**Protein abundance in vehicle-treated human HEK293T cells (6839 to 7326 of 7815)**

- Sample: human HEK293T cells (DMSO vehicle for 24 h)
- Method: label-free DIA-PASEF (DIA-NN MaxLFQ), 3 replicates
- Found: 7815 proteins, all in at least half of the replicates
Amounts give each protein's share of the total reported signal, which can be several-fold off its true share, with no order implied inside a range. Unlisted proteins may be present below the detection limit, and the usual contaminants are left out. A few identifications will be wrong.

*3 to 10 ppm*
- AASDH – Beta-alanine-activating enzyme
- ABCA13 – ATP-binding cassette sub-family A member 13
- ABCB1 – ATP-dependent translocase ABCB1
- ABCG2 – Broad substrate specificity ATP-binding cassette transporter ABCG2
- ABHD13 – Protein ABHD13
- ABHD17A – Alpha/beta hydrolase domain-containing protein 17A
- ACAP3 – Arf-GAP with coiled-coil, ANK repeat and PH domain-containing protein 3
- ACVR1B – Activin receptor type-1B
- ACYP2 – Acylphosphatase-2
- ADAM22 – Disintegrin and metalloproteinase domain-containing protein 22
- ADCK1 – AarF domain-containing protein kinase 1
- ADGRE5 – Adhesion G protein-coupled receptor E5
- AFF1 – AF4/FMR2 family member 1
- AHR – Aryl hydrocarbon receptor
- AJUBA – LIM domain-containing protein ajuba
- AMN1 – Protein AMN1 homolog
- ANGEL1 – Protein angel homolog 1
- ANK1 – Ankyrin-1
- ANKRD13B – Ankyrin repeat domain-containing protein 13B
- ANKRD13C – Ankyrin repeat domain-containing protein 13C
- ANKRD44 – Serine/threonine-protein phosphatase 6 regulatory ankyrin repeat subunit B
- AP3B2 – AP-3 complex subunit beta-2
- APBA3 – Amyloid-beta A4 precursor protein-binding family A member 3
- APBB2 – Amyloid beta precursor protein binding family B member 2
- APOL2 – Apolipoprotein L2
- ARFGEF3 – Brefeldin A-inhibited guanine nucleotide-exchange protein 3
- ARHGAP39 – Rho GTPase-activating protein 39
- ARHGEF3 – Rho guanine nucleotide exchange factor 3
- ARHGEF39 – Rho guanine nucleotide exchange factor 39
- ARL5B – ADP-ribosylation factor-like protein 5B
- ARV1 – Protein ARV1
- ASAP2 – Arf-GAP with SH3 domain, ANK repeat and PH domain-containing protein 2
- ASPHD2 – Aspartate beta-hydroxylase domain-containing protein 2
- ASXL1 – Polycomb group protein ASXL1
- ATF4 – Cyclic AMP-dependent transcription factor ATF-4
- ATF6 – Cyclic AMP-dependent transcription factor ATF-6 alpha
- ATF6B – Cyclic AMP-dependent transcription factor ATF-6 beta
- ATN1 – Atrophin-1
- ATP11B – Phospholipid-transporting ATPase IF
- ATP8B2 – Phospholipid-transporting ATPase ID
- ATXN7 – Ataxin-7
- ATXN7L2 – Ataxin-7-like protein 2
- B4GALT4 – Beta-1,4-galactosyltransferase 4
- BACH2 – Transcription regulator protein BACH2
- BAG3 – BAG family molecular chaperone regulator 3
- BAHCC1 – BAH and coiled-coil domain-containing protein 1
- BAZ2B – Bromodomain adjacent to zinc finger domain protein 2B
- BBS4 – BBSome complex member BBS4
- BCAR3 – Breast cancer anti-estrogen resistance protein 3
- BCL2L11 – Bcl-2-like protein 11
- BOLA1 – BolA-like protein 1
- BRF2 – Transcription factor IIIB 50 kDa subunit
- BRWD3 – Bromodomain and WD repeat-containing protein 3
- BTBD2 – BTB/POZ domain-containing protein 2
- BUD23 – 18S rRNA (guanine-N(7))-methyltransferase
- C1orf43 – Protein C1orf43
- C2CD3 – C2 domain-containing protein 3
- C2orf69 – Mitochondrial protein C2orf69
- C2orf72 – Uncharacterized protein C2orf72
- C6orf89 – Bombesin receptor-activated protein C6orf89
- CAPG – Macrophage-capping protein
- CAPN5 – Calpain-5
- CCDC14 – Coiled-coil domain-containing protein 14
- CCDC18 – Coiled-coil domain-containing protein 18
- CCDC66 – Coiled-coil domain-containing protein 66
- CCDC82 – Coiled-coil domain-containing protein 82
- CCM2 – Cerebral cavernous malformations 2 protein
- CCNE2 – G1/S-specific cyclin-E2
- CCNQ – Cyclin-Q
- CDK19 – Cyclin-dependent kinase 19
- CDON – Cell adhesion molecule-related/down-regulated by oncogenes
- CDR2L – Cerebellar degeneration-related protein 2-like
- CDYL2 – Chromodomain Y-like protein 2
- CELSR2 – Cadherin EGF LAG seven-pass G-type receptor 2
- CEP120 – Centrosomal protein of 120 kDa
- CEP162 – Centrosomal protein of 162 kDa
- CEP41 – Centrosomal protein of 41 kDa
- CEP63 – Centrosomal protein of 63 kDa
- CEP83 – Centrosomal protein of 83 kDa
- CES2 – Cocaine esterase
- CFAP97 – Cilia- and flagella-associated protein 97
- CHSY1 – Chondroitin sulfate synthase 1
- CIBAR1 – CBY1-interacting BAR domain-containing protein 1
- CINP – Cyclin-dependent kinase 2-interacting protein
- CKS1B – Cyclin-dependent kinases regulatory subunit 1
- CLCN6 – H(+)/Cl(-) exchange transporter 6
- CNK3/IPCEF1/CNKSR3 – CNK3/IPCEF1 fusion protein
- CNTRL – Centriolin
- CNTROB – Centrobin
- COBL – Protein cordon-bleu
- COL5A1 – Collagen alpha-1(V) chain
- COL6A2 – Collagen alpha-2(VI) chain
- COLGALT2 – Procollagen galactosyltransferase 2
- CPAP – Centrosomal P4.1-associated protein
- CPEB1 – Cytoplasmic polyadenylation element-binding protein 1
- CRTC3 – CREB-regulated transcription coactivator 3
- CRY2 – Cryptochrome-2
- CST3 – Cystatin-C
- CTDSPL – CTD small phosphatase-like protein
- CUEDC2 – CUE domain-containing protein 2
- CYBA – Cytochrome b-245 light chain
- CYP2J2 – Cytochrome P450 2J2
- DALRD3 – DALR anticodon-binding domain-containing protein 3
- DBF4 – Protein DBF4 homolog A
- DCLK2 – Serine/threonine-protein kinase DCLK2
- DCLRE1B – 5' exonuclease Apollo
- DCUN1D3 – DCN1-like protein 3
- DEF8 – Differentially expressed in FDCP 8 homolog
- DEPDC1 – DEP domain-containing protein 1A
- DEPDC5 – GATOR1 complex protein DEPDC5
- DEPDC7 – DEP domain-containing protein 7
- DEPTOR – DEP domain-containing mTOR-interacting protein
- DESI2 – Deubiquitinase DESI2
- DGCR6 – Protein DGCR6
- DGKQ – Diacylglycerol kinase theta
- DHX32 – Putative pre-mRNA-splicing factor ATP-dependent RNA helicase DHX32
- DLG5 – Disks large homolog 5
- DNAJB5 – DnaJ homolog subfamily B member 5
- DNAJC14 – DnaJ homolog subfamily C member 14
- DONSON – Protein downstream neighbor of Son
- DUS4L – tRNA-dihydrouridine(20a/20b) synthase [NAD(P)+]-like
- DVL3 – Segment polarity protein dishevelled homolog DVL-3
- DYNLT2B – Dynein light chain Tctex-type protein 2B
- DYRK1B – Dual specificity tyrosine-phosphorylation-regulated kinase 1B
- DYRK2 – Dual specificity tyrosine-phosphorylation-regulated kinase 2
- DZIP1 – Cilium assembly protein DZIP1
- EFCAB7 – EF-hand calcium-binding domain-containing protein 7
- EGFLAM – Pikachurin
- ELMO1 – Engulfment and cell motility protein 1
- ELOVL4 – Very long chain fatty acid elongase 4
- ELOVL6 – Very long chain fatty acid elongase 6
- EPG5 – Ectopic P granules protein 5 homolog
- EPHB2 – Ephrin type-B receptor 2
- ESRRB – Steroid hormone receptor ERR2
- ETNK2 – Ethanolamine kinase 2
- EVL – Ena/VASP-like protein
- FAM114A1 – Protein NOXP20
- FAM200C – Protein FAM200C
- FAM53B – Protein FAM53B
- FAN1 – Fanconi-associated nuclease 1
- FANCE – Fanconi anemia group E protein
- FAT1 – Protocadherin Fat 1
- FBH1 – F-box DNA helicase 1
- FBLN1 – Fibulin-1
- FBXO2 – F-box only protein 2
- FBXO33 – F-box only protein 33
- FBXO46 – F-box only protein 46
- FBXW4 – F-box/WD repeat-containing protein 4
- FBXW5 – F-box/WD repeat-containing protein 5
- FBXW9 – F-box/WD repeat-containing protein 9
- FCHSD2 – F-BAR and double SH3 domains protein 2
- FER – Tyrosine-protein kinase Fer
- FGFR1 – Fibroblast growth factor receptor 1
- FGFR2 – Fibroblast growth factor receptor 2
- FGGY – FGGY carbohydrate kinase domain-containing protein
- FIGN – Fidgetin
- FNIP1 – Folliculin-interacting protein 1
- FOXJ2 – Forkhead box protein J2
- FOXP4 – Forkhead box protein P4
- FREM2 – FRAS1-related extracellular matrix protein 2
- FRRS1 – Ferric-chelate reductase 1
- FRS2 – Fibroblast growth factor receptor substrate 2
- FURIN – Furin
- FUZ – Protein fuzzy homolog
- GABPB2 – GA-binding protein subunit beta-2
- GALNT10 – Polypeptide N-acetylgalactosaminyltransferase 10
- GALNT13 – Polypeptide N-acetylgalactosaminyltransferase 13
- GALNT4 – Polypeptide N-acetylgalactosaminyltransferase 4
- GAS2L3 – GAS2-like protein 3
- GBA2 – Non-lysosomal glucosylceramidase
- GFOD2 – Glucose-fructose oxidoreductase domain-containing protein 2
- GMCL1 – Germ cell-less protein-like 1
- GNB5 – Guanine nucleotide-binding protein subunit beta-5
- GPBP1 – Vasculin
- GRK3 – G protein-coupled receptor kinase 3
- GRTP1 – Growth hormone-regulated TBC protein 1
- GTF3A – Transcription factor IIIA
- HDAC5 – Histone deacetylase 5
- HELQ – Helicase POLQ-like
- HOXA13 – Homeobox protein Hox-A13
- HPSE – Heparanase
- IDUA – Alpha-L-iduronidase
- IFNGR1 – Interferon gamma receptor 1
- IFT88 – Intraflagellar transport protein 88 homolog
- IKZF5 – Zinc finger protein Pegasus
- IL1RAP – Interleukin-1 receptor accessory protein
- IL6ST – Interleukin-6 receptor subunit beta
- IRF6 – Interferon regulatory factor 6
- ISL1 – Insulin gene enhancer protein ISL-1
- ITPKA – Inositol-trisphosphate 3-kinase A
- JMJD1C – Probable JmjC domain-containing histone demethylation protein 2C
- JRK – Jerky protein homolog
- KDM4D – Lysine-specific demethylase 4D
- KIAA0586 – Protein TALPID3
- KIAA0753 – Protein moonraker
- KIAA1217 – Sickle tail protein homolog
- KIAA1549 – UPF0606 protein KIAA1549
- KICS2 – KICSTOR subunit 2
- KIF13A – Kinesin-like protein KIF13A
- KIF3B – Kinesin-like protein KIF3B
- KIT – Mast/stem cell growth factor receptor Kit
- KIZ – Centrosomal protein kizuna
- KLHDC10 – Kelch domain-containing protein 10
- KLHL15 – Kelch-like protein 15
- KXD1 – KxDL motif-containing protein 1
- LAMA3 – Laminin subunit alpha-3
- LAMA4 – Laminin subunit alpha-4
- LIAS – Lipoyl synthase, mitochondrial
- LIMK2 – LIM domain kinase 2
- LIPE – Hormone-sensitive lipase
- LNX2 – Ligand of Numb protein X 2
- LONRF2 – LON peptidase N-terminal domain and RING finger protein 2
- LONRF3 – LON peptidase N-terminal domain and RING finger protein 3
- LPIN1 – Phosphatidate phosphatase LPIN1
- LRP4 – Low-density lipoprotein receptor-related protein 4
- LRRC28 – Leucine-rich repeat-containing protein 28
- LRRC8D – Volume-regulated anion channel subunit LRRC8D
- LRRFIP2 – Leucine-rich repeat flightless-interacting protein 2
- LXN – Latexin
- LYST – Lysosomal-trafficking regulator
- M6PR – Cation-dependent mannose-6-phosphate receptor
- MAN2A2 – Alpha-mannosidase 2x
- MAP2K5 – Dual specificity mitogen-activated protein kinase kinase 5
- MAP3K1 – Mitogen-activated protein kinase kinase kinase 1
- MAP3K5 – Mitogen-activated protein kinase kinase kinase 5
- MAPK6 – Mitogen-activated protein kinase 6
- MARVELD2 – MARVEL domain-containing protein 2
- MBD2 – Methyl-CpG-binding domain protein 2
- MBTPS1 – Membrane-bound transcription factor site-1 protease
- MCEE – Methylmalonyl-CoA epimerase, mitochondrial
- MCPH1 – Microcephalin
- MEX3B – RNA-binding protein MEX3B
- MGRN1 – E3 ubiquitin-protein ligase MGRN1
- MINDY2 – Ubiquitin carboxyl-terminal hydrolase MINDY-2
- MINDY4 – Probable ubiquitin carboxyl-terminal hydrolase MINDY-4
- MMAA – Methylmalonic aciduria type A protein, mitochondrial
- MPHOSPH9 – M-phase phosphoprotein 9
- MPPED2 – Metallophosphoesterase MPPED2
- MREG – Melanoregulin
- MUTYH – Adenine DNA glycosylase
- MYC – Myc proto-oncogene protein
- NAB2 – NGFI-A-binding protein 2
- NADK – NAD kinase
- NBEA – Neurobeachin
- NCKAP5L – Nck-associated protein 5-like
- NDST2 – Bifunctional heparan sulfate N-deacetylase/N-sulfotransferase 2
- NDUFA6 – NADH dehydrogenase [ubiquinone] 1 alpha subcomplex subunit 6
- NDUFS5 – NADH dehydrogenase [ubiquinone] iron-sulfur protein 5
- NEIL3 – Endonuclease 8-like 3
- NFAT5 – Nuclear factor of activated T-cells 5
- NGEF – Ephexin-1
- NKIRAS1 – NF-kappa-B inhibitor-interacting Ras-like protein 1
- NKX2-4 – Homeobox protein Nkx-2.4
- NKX6-1 – Homeobox protein Nkx-6.1
- NLGN2 – Neuroligin-2
- NMRK1 – Nicotinamide riboside kinase 1
- NOL7 – U3 small nucleolar RNA-associated protein NOL7
- NOTCH1 – Neurogenic locus notch homolog protein 1
- NOTCH3 – Neurogenic locus notch homolog protein 3
- NOVA2 – RNA-binding protein Nova-2
- NPL – N-acetylneuraminate lyase
- NRBP2 – Nuclear receptor-binding protein 2
- NSMAF – Protein FAN
- NTAN1 – Protein N-terminal asparagine amidohydrolase
- NYNRIN – Protein NYNRIN
- OGFOD2 – 2-oxoglutarate and iron-dependent oxygenase domain-containing protein 2
- ORMDL2 – ORM1-like protein 2
- OSBP2 – Oxysterol-binding protein 2
- OSBPL5 – Oxysterol-binding protein-related protein 5
- OTUB2 – Ubiquitin thioesterase OTUB2
- OTUD3 – OTU domain-containing protein 3
- PABIR2 – PABIR family member 2
- PARD3B – Partitioning defective 3 homolog B
- PARD6G – Partitioning defective 6 homolog gamma
- PARP4 – Protein mono-ADP-ribosyltransferase PARP4
- PAX6 – Paired box protein Pax-6
- PCDH10 – Protocadherin-10
- PCDH7 – Protocadherin-7
- PCGF5 – Polycomb group RING finger protein 5
- PDE4D – 3',5'-cyclic-AMP phosphodiesterase 4D
- PDE5A – cGMP-specific 3',5'-cyclic phosphodiesterase
- PDLIM3 – PDZ and LIM domain protein 3
- PDZRN3 – E3 ubiquitin-protein ligase PDZRN3
- PEX13 – Peroxisomal membrane protein PEX13
- PFDN6 – Prefoldin subunit 6
- PGAP1 – GPI inositol-deacylase
- PGGHG – Protein-glucosylgalactosylhydroxylysine glucosidase
- PHF20 – PHD finger protein 20
- PHYKPL – 5-phosphohydroxy-L-lysine phospho-lyase
- PIGQ – Phosphatidylinositol N-acetylglucosaminyltransferase subunit Q
- PIK3CA – Phosphatidylinositol 4,5-bisphosphate 3-kinase catalytic subunit alpha isoform
- PIK3R3 – Phosphatidylinositol 3-kinase regulatory subunit gamma
- PKD2 – Polycystin-2
- PLAGL2 – Zinc finger protein PLAGL2
- PLD1 – Phospholipase D1
- PLEKHA3 – Pleckstrin homology domain-containing family A member 3
- PLEKHA8 – Pleckstrin homology domain-containing family A member 8
- PLEKHM2 – Pleckstrin homology domain-containing family M member 2
- PLEKHO2 – Pleckstrin homology domain-containing family O member 2
- PMF1 – Polyamine-modulated factor 1
- PNMA6A – Paraneoplastic antigen-like protein 6A
- PNMA8A – Paraneoplastic antigen-like protein 8A
- POLK – DNA polymerase kappa
- POLR3K – DNA-directed RNA polymerase III subunit RPC10
- PPP1R13B – Apoptosis-stimulating of p53 protein 1
- PPP1R2 – Protein phosphatase inhibitor 2
- PPP1R3E – Protein phosphatase 1 regulatory subunit 3E
- PPTC7 – Protein phosphatase PTC7 homolog
- PRDM6 – Putative histone-lysine N-methyltransferase PRDM6
- PRKCQ – Protein kinase C theta type
- PRODH – Proline dehydrogenase 1, mitochondrial
- PROSER2 – Proline and serine-rich protein 2
- PRR11 – Proline-rich protein 11
- PRSS12 – Neurotrypsin
- PTPN3 – Tyrosine-protein phosphatase non-receptor type 3
- PTPRD – Receptor-type tyrosine-protein phosphatase delta
- RAB11FIP2 – Rab11 family-interacting protein 2
- RAB39B – Ras-related protein Rab-39B
- RAB3D – Ras-related protein Rab-3D
- RAB3IL1 – Guanine nucleotide exchange factor for Rab-3A
- RAB40C – Ras-related protein Rab-40C
- RAB9B – Ras-related protein Rab-9B
- RABAC1 – Prenylated Rab acceptor protein 1
- RAD51 – DNA repair protein RAD51 homolog 1
- RAD51AP1 – RAD51-associated protein 1
- RAD51B – DNA repair protein RAD51 homolog 2
- RARA – Retinoic acid receptor alpha
- RASA4 – Ras GTPase-activating protein 4
- RASEF – Ras and EF-hand domain-containing protein
- RASSF1 – Ras association domain-containing protein 1
- RBCK1 – RanBP-type and C3HC4-type zinc finger-containing protein 1
- RC3H2 – Roquin-2
- REV1 – DNA repair protein REV1
- REXO1 – RNA exonuclease 1 homolog
- RHBDF2 – Inactive rhomboid protein 2
- RHOBTB1 – Rho-related BTB domain-containing protein 1
- RIMS4 – Regulating synaptic membrane exocytosis protein 4
- RNF26 – E3 ubiquitin-protein ligase RNF26
- RNF8 – E3 ubiquitin-protein ligase RNF8
- ROBO2 – Roundabout homolog 2
- RPGR – X-linked retinitis pigmentosa GTPase regulator
- RPS6KA4 – Ribosomal protein S6 kinase alpha-4
- RPUSD1 – RNA pseudouridylate synthase domain-containing protein 1
- RTN2 – Reticulon-2
- RUBCN – Run domain Beclin-1-interacting and cysteine-rich domain-containing protein
- SAMD4A – Protein Smaug homolog 1
- SAMTOR – S-adenosylmethionine sensor upstream of mTORC1
- SARDH – Sarcosine dehydrogenase, mitochondrial
- SASH1 – SAM and SH3 domain-containing protein 1
- SBF2 – Myotubularin-related protein 13
- SBNO2 – Protein strawberry notch homolog 2
- SDCCAG8 – Serologically defined colon cancer antigen 8
- SEC14L2 – SEC14-like protein 2
- SEMA4B – Semaphorin-4B
- SENP7 – Sentrin-specific protease 7
- SERGEF – Secretion-regulating guanine nucleotide exchange factor
- SERPINE2 – Glia-derived nexin
- SETD1B – Histone-lysine N-methyltransferase SETD1B
- SETD6 – N-lysine methyltransferase SETD6
- SFI1 – Protein SFI1 homolog
- SGMS1 – Phosphatidylcholine:ceramide cholinephosphotransferase 1
- SH3PXD2A – SH3 and PX domain-containing protein 2A
- SHB – SH2 domain-containing adapter protein B
- SIAE – Sialate O-acetylesterase
- SIX5 – Homeobox protein SIX5
- SLC25A36 – Solute carrier family 25 member 36
- SLC25A39 – Mitochondrial glutathione transporter SLC25A39
- SLC25A46 – Mitochondrial outer membrane protein SLC25A46
- SLC27A3 – Long-chain fatty acid transport protein 3
- SLC29A3 – Equilibrative nucleoside transporter 3
- SLC35B3 – Adenosine 3'-phospho 5'-phosphosulfate transporter 2
- SLC35C1 – GDP-fucose transporter 1
- SLC4A4 – Electrogenic sodium bicarbonate cotransporter 1
- SLC8A1 – Sodium/calcium exchanger 1
- SLFN5 – Schlafen family member 5
- SLX4IP – Protein SLX4IP
- SMPD1 – Sphingomyelin phosphodiesterase
- SMTN – Smoothelin
- SNAPC1 – snRNA-activating protein complex subunit 1
- SOWAHC – Ankyrin repeat domain-containing protein SOWAHC
- SPAG7 – Sperm-associated antigen 7
- SPIRE2 – Protein spire homolog 2
- ST6GALNAC4 – Alpha-N-acetyl-neuraminyl-2,3-beta-galactosyl-1,3-N-acetyl-galactosaminide alpha-2,6-sialyltransferase
- STARD4 – StAR-related lipid transfer protein 4
- STARD9 – StAR-related lipid transfer protein 9
- STIL – SCL-interrupting locus protein
- STON1 – Stonin-1
- STON2 – Stonin-2
- STXBP6 – Syntaxin-binding protein 6
- SVIP – Small VCP/p97-interacting protein
- SYN2 – Synapsin-2
- TAP1 – Antigen peptide transporter 1
- TBC1D16 – TBC1 domain family member 16
- TBC1D32 – Protein broad-minded
- TBC1D8B – TBC1 domain family member 8B
- TBX1 – T-box transcription factor TBX1
- TBX18 – T-box transcription factor TBX18
- TBX3 – T-box transcription factor TBX3
- TCIRG1 – V-type proton ATPase 116 kDa subunit a 3
- TCTN3 – Tectonic-3
- TEAD3 – Transcriptional enhancer factor TEF-5
- TECPR1 – Tectonin beta-propeller repeat-containing protein 1
- TEDC2 – Tubulin epsilon and delta complex protein 2
- TET1 – Methylcytosine dioxygenase TET1
- TFE3 – Transcription factor E3
- TGFBR3 – Transforming growth factor beta receptor type 3
- TGM2 – Protein-glutamine gamma-glutamyltransferase 2
- TIGD2 – Tigger transposable element-derived protein 2
- TMEM104 – Transmembrane protein 104
- TMEM131L – Transmembrane protein 131-like
- TMEM132A – Transmembrane protein 132A
- TMEM143 – Transmembrane protein 143
- TMEM181 – Transmembrane protein 181
- TMEM219 – Insulin-like growth factor-binding protein 3 receptor
- TMEM222 – Transmembrane protein 222
- TMEM231 – Transmembrane protein 231
- TMEM242 – Transmembrane protein 242
- TMEM248 – Transmembrane protein 248
- TMEM260 – Protein O-mannosyl-transferase TMEM260
- TMEM268 – Transmembrane protein 268
- TMEM39B – Transmembrane protein 39B
- TNIP1 – TNFAIP3-interacting protein 1
- TNK2 – Activated CDC42 kinase 1
- TNKS2 – Poly [ADP-ribose] polymerase tankyrase-2
- TNS3 – Tensin-3
- TPCN2 – Two pore channel protein 2
- TRAIP – E3 ubiquitin-protein ligase TRAIP
- TRIM39 – E3 ubiquitin-protein ligase TRIM39
- TRIM47 – E3 ubiquitin-protein ligase TRIM47
- TRMT44 – Probable tRNA (uracil-O(2)-)-methyltransferase
- TROAP – Tastin
- TSPO – Translocator protein
- TSTD2 – Thiosulfate sulfurtransferase/rhodanese-like domain-containing protein 2
- UBE2C – Ubiquitin-conjugating enzyme E2 C
- UBR3 – E3 ubiquitin-protein ligase UBR3
- UBTD2 – Ubiquitin domain-containing protein 2
- UBXN8 – UBX domain-containing protein 8
- UCP2 – Dicarboxylate carrier SLC25A8
- UNC119 – Protein unc-119 homolog A
- USP27X – Ubiquitin carboxyl-terminal hydrolase 27
- USP40 – Ubiquitin carboxyl-terminal hydrolase 40
- USP54 – Ubiquitin carboxyl-terminal hydrolase 54
- USP6NL – USP6 N-terminal-like protein
- UVSSA – UV-stimulated scaffold protein A
- VAV3 – Guanine nucleotide exchange factor VAV3
- VEZF1 – Vascular endothelial zinc finger 1
- VPS37B – Vacuolar protein sorting-associated protein 37B
- VPS72 – Vacuolar protein sorting-associated protein 72 homolog
- WDFY2 – WD repeat and FYVE domain-containing protein 2
- WDR17 – WD repeat-containing protein 17
- WEE1 – Wee1-like protein kinase
- YAE1 – Protein YAE1 homolog
- YY1AP1 – YY1-associated protein 1
- ZBED5 – Zinc finger BED domain-containing protein 5
- ZBTB12 – Zinc finger and BTB domain-containing protein 12
- ZBTB17 – Zinc finger and BTB domain-containing protein 17
- ZBTB34 – Zinc finger and BTB domain-containing protein 34
- ZC3H12A – Endoribonuclease ZC3H12A
- ZC3H3 – Zinc finger CCCH domain-containing protein 3
- ZCCHC12 – Zinc finger CCHC domain-containing protein 12
- ZDHHC3 – Palmitoyltransferase ZDHHC3
- ZDHHC6 – Palmitoyltransferase ZDHHC6
- ZEB1 – Zinc finger E-box-binding homeobox 1
- ZER1 – Protein zer-1 homolog
- ZFHX3 – Zinc finger homeobox protein 3
- ZFP1 – Zinc finger protein 1 homolog
- ZFP30 – Zinc finger protein 30 homolog
- ZFPM1 – Zinc finger protein ZFPM1
- ZFYVE19 – Abscission/NoCut checkpoint regulator
- ZFYVE27 – Protrudin
- ZGRF1 – 5'-3' DNA helicase ZGRF1
- ZNF107 – Zinc finger protein 107
- ZNF12 – Zinc finger protein 12
- ZNF174 – Zinc finger protein 174
- ZNF205 – Transcriptional repressor RHIT
- ZNF250 – Zinc finger protein 250
- ZNF267 – Zinc finger protein 267
- ZNF319 – Zinc finger protein 319
- ZNF423 – Zinc finger protein 423
- ZNF430 – Zinc finger protein 430
- ZNF446 – Zinc finger protein 446
- ZNF483 – Zinc finger protein 483
- ZNF584 – Zinc finger protein 584
- ZNF628 – Zinc finger protein 628
- ZNF746 – Zinc finger protein 746
- ZNF92 – Zinc finger protein 92
- ZSCAN5A – Zinc finger and SCAN domain-containing protein 5A
- ZSWIM1 – Zinc finger SWIM domain-containing protein 1